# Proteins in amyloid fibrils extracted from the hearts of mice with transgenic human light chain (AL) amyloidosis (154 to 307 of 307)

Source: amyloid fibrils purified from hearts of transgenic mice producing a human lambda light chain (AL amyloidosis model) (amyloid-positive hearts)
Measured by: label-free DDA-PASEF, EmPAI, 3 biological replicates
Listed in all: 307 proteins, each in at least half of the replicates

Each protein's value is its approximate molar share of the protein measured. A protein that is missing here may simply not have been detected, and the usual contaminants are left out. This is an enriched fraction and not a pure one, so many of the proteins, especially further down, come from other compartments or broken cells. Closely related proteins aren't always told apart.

Gene	Share (ppm)	Seen in	Annotated in
Nid1	1400	3/3	secreted and extracellular space
Anxa11	1400	2/3	cytoplasm and melanosome
Pcolce	1400	3/3	secreted
Krt19	1400	2/3	
Pdia3	1400	2/3	endoplasmic reticulum and melanosome
Rap1a/Rap1b	1400	2/3	cell membrane and cell junction
Hp	1400	2/3	secreted
Ndufs2	1400	3/3	mitochondrion
Slc25a11	1400	3/3	mitochondrion
Fbln5	1300	3/3	secreted and extracellular space
Gnb1	1300	2/3	
Acadvl	1300	2/3	mitochondrion
Ndufv2	1300	2/3	mitochondrion
Pcolce2	1300	3/3	secreted
Flot1	1300	2/3	cell membrane and endosome
Dlst	1300	3/3	mitochondrion and nucleus
Ndufs7	1300	3/3	mitochondrion
Krt7	1200	3/3	
Lamp1	1200	3/3	lysosome and endosome membrane
Dld	1200	2/3	mitochondrion and nucleus
Aqp1	1200	3/3	cell membrane
Ndufs3	1200	3/3	mitochondrion
Gnai2	1200	2/3	cytoplasm and cytoskeleton
Ogdh	1200	3/3	mitochondrion and nucleus
Aco2	1100	2/3	mitochondrion
Ezr	1100	2/3	apical cell membrane and cell projection
Acaa2	1100	2/3	mitochondrion
Hpx	1100	2/3	secreted
Htra1	1100	2/3	cell membrane and secreted
Ndufb11	1100	2/3	mitochondrion
Serpina1a/Serpina1c	1100	2/3	secreted
Lmna	1100	2/3	nucleus and nucleoplasm
Nhp2	1000	2/3	nucleus and nucleolus
Hadha	1000	3/3	mitochondrion
Immt	1000	2/3	mitochondrion
Srpx	1000	2/3	
Aifm1	990	2/3	mitochondrion and cytoplasm
Cyb5b	980	2/3	mitochondrion
C3	970	3/3	secreted and cell surface
Got2	950	2/3	mitochondrion and cell membrane
Slit3	940	2/3	secreted
Apoh	940	2/3	secreted
C4b	930	3/3	secreted and cell surface
Col6a6	930	3/3	secreted and extracellular space
Ldhb	910	2/3	cytoplasm and mitochondrion
Eno3	910	2/3	cytoplasm
Capzb	910	2/3	cytoplasm and cytoskeleton
Cdh13	900	2/3	cell membrane and cytoplasm
Ivd	890	2/3	mitochondrion
Acot13	880	2/3	cytoplasm and cytosol
Samm50	860	2/3	mitochondrion and cytoplasm
Acadm	850	2/3	mitochondrion
Cdh2	840	3/3	cell membrane and sarcolemma
Ech1	840	2/3	mitochondrion and peroxisome
Smoc2	830	2/3	secreted and extracellular space
Cacna2d1	830	2/3	membrane and cell membrane
Apmap	810	2/3	membrane
Spp2	810	2/3	secreted
Mtx2	800	2/3	mitochondrion
Dnase1	800	2/3	secreted and zymogen granule
Itga7	800	2/3	membrane
Pdhb	790	2/3	mitochondrion
Mybpc3	790	3/3	
Bgn	780	2/3	secreted and extracellular space
Vcl	780	2/3	cell membrane and cell junction
Ckm	740	2/3	cytoplasm
Efemp2	740	2/3	secreted and extracellular space
Apoa5	720	2/3	secreted and early endosome
Cd151	720	2/3	cell membrane
Plg	700	3/3	secreted
Smoc1	700	2/3	secreted and extracellular space
Hbb-y	700	2/3	
Acat1	690	2/3	mitochondrion
Nceh1	690	3/3	cell membrane and microsome
Slit2	680	2/3	secreted
Serping1	670	3/3	secreted
Slc25a20	670	2/3	mitochondrion
Eef1a1	670	2/3	cytoplasm and nucleus
Myh9	660	2/3	cytoplasm and cytoskeleton
Ppib	660	2/3	endoplasmic reticulum and melanosome
Capza2	640	2/3	
Maob	630	2/3	mitochondrion
Fn1	620	3/3	secreted and extracellular space
Erlin2/Erlin1	610	2/3	endoplasmic reticulum
Mdh1	590	2/3	cytoplasm and cytosol
F13a1	580	2/3	cytoplasm and secreted
Cd300lg	560	2/3	apical cell membrane and basolateral cell membrane
Pacsin3	550	2/3	cytoplasm and cell membrane
Gpd2	550	3/3	mitochondrion
Septin7	540	3/3	cytoplasm and chromosome
Pkm	530	2/3	cytoplasm and nucleus
C9	510	2/3	secreted and target cell membrane
Bmper	510	2/3	secreted
Asah1	500	2/3	lysosome and secreted
Loxl1	490	3/3	secreted and extracellular space
Canx	480	2/3	endoplasmic reticulum and mitochondrion
Gfap	460	2/3	cytoplasm
Hspd1	460	2/3	mitochondrion
Grn	450	2/3	secreted and lysosome
Cpne3	440	2/3	nucleus and cytoplasm
Hsp90b1	430	2/3	endoplasmic reticulum and sarcoplasmic reticulum lumen
Sccpdh	420	2/3	
Prelp	420	2/3	secreted and extracellular space
Hspg2	420	3/3	secreted and extracellular space
Jup	420	3/3	cell junction and adherens junction
Pltp	390	2/3	secreted and nucleus
Fam210a	390	2/3	membrane and mitochondrion
Fbln1	380	2/3	secreted and extracellular space
Nnt	380	2/3	mitochondrion
Ckap4	370	2/3	endoplasmic reticulum and cell membrane
Itga1	360	2/3	membrane
Myh11	350	3/3	melanosome and cytoplasm
Rpn1	350	2/3	endoplasmic reticulum
Serpinh1	320	2/3	endoplasmic reticulum
Tuba1b/Tuba1c/Tuba1a	320	2/3	cytoplasm and cytoskeleton
Slc4a1	310	2/3	cell membrane and basolateral cell membrane
Ttn	310	3/3	cytoplasm and nucleus
Fbln2	310	3/3	secreted and extracellular space
F2	310	2/3	
Podxl	290	2/3	apical cell membrane and cell projection
Itih3	280	3/3	secreted
Lama5	270	3/3	secreted and extracellular space
Oxct1	260	2/3	mitochondrion
Mtnd4	260	2/3	mitochondrion
Ctnna3	250	3/3	cytoplasm and cytoskeleton
Ctnna1	250	2/3	cytoplasm and cytoskeleton
Col1a2	250	3/3	secreted and extracellular space
Nid2	250	2/3	secreted and extracellular space
Itih1	230	2/3	secreted
Col4a1	230	2/3	secreted and extracellular space
Myh10	220	2/3	cell projection and lamellipodium
Atp6v0a1	210	2/3	cytoplasmic vesicle and clathrin-coated vesicle membrane
Pzp	200	2/3	secreted
Lrp1	190	2/3	cell membrane and membrane
Dysf	180	2/3	cell membrane and sarcolemma
Agrn	180	2/3	synapse and cell membrane
Vcan	180	3/3	secreted and extracellular space
Slk	160	2/3	cytoplasm
Lama4	150	2/3	secreted and extracellular space
Col4a2	140	2/3	secreted and extracellular space
Nefh	140	2/3	cytoplasm and cytoskeleton
Mug1	130	2/3	secreted
Dsp	110	2/3	cell junction and desmosome
Flna	110	2/3	cytoplasm and cell cortex
Prg4	100	2/3	secreted
Sptbn1	100	2/3	cytoplasm and cytoskeleton
Fbn2	86	2/3	secreted and extracellular space
Mical3	84	2/3	cytoplasm and cell cortex
Col4a4	83	2/3	secreted and extracellular space
Col4a3	80	2/3	secreted and extracellular space
Col12a1	73	2/3	secreted and extracellular space
Naca	69	2/3	cytoplasm and nucleus
Flnc	66	2/3	cytoplasm and membrane
Ryr2	42	2/3	sarcoplasmic reticulum membrane